Chlamydomonas reinhardtii Hydroxyproline-rich cell wall protein (CHLRE_16g693500v5)

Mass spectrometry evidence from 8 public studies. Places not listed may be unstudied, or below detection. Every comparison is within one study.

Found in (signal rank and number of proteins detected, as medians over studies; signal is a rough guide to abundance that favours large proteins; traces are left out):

cultured cells — rank 1100 of 4400 (6 studies, 630 to 4600)

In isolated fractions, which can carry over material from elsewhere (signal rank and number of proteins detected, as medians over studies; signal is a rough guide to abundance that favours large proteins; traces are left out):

cultured cells, thylakoids — rank 250 of 2200 (1 study)
cultured cells, extracellular vesicles — rank 390 of 1400 (1 study)